## Macaca fascicularis DnaJ heat shock protein family (Hsp40) member B11 (DNAJB11)

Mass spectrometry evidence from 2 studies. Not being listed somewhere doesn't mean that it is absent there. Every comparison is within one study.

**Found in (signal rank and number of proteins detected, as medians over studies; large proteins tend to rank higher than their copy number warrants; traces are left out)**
  spinal cord	rank 1300 of 5200 (1 study)
  cerebral cortex	rank 1500 of 5300 (1 study)

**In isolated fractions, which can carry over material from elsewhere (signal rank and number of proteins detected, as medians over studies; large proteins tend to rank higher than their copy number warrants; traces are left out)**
  cerebral cortex, synaptosomes	rank 1800 of 7900 (1 study)